**Skin proteome of Col6a3 exon 3 knockout mice compared with wild-type littermates**

Collagen VI is a microfilament-forming extracellular matrix protein built from alpha-1, alpha-2 and alpha-3 chains. Its loss causes the collagen VI-related myopathies, such as Bethlem myopathy and Ullrich congenital muscular dystrophy. These mice carry a CRISPR deletion of Col6a3 exon 3, which leaves the mRNA at normal levels but is designed to abolish the protein. Whole skin from knockout mice and wild-type littermates was lysed in urea and analysed by label-free data-independent acquisition.

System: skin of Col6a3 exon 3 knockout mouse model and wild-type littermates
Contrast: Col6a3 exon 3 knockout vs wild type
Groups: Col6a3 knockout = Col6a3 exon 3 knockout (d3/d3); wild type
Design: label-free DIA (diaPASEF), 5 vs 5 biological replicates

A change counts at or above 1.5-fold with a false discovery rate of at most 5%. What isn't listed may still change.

Of 3942 proteins tested, none was higher and 1 lower in “Col6a3 knockout” than in “wild type”.

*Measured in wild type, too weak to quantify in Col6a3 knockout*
Col6a3 Isoform of E9PWQ3, Collagen, type VI, alpha 3 [5/5 replicates]

The collagen VI alpha-3 chain was the protein that clearly separated the genotypes. It was found in wild-type skin and not detected in any knockout animal, which confirms loss of the protein at the tissue level. Its level varied considerably among the wild-type mice, and the broad skin proteome showed no sign of a global shift between genotypes.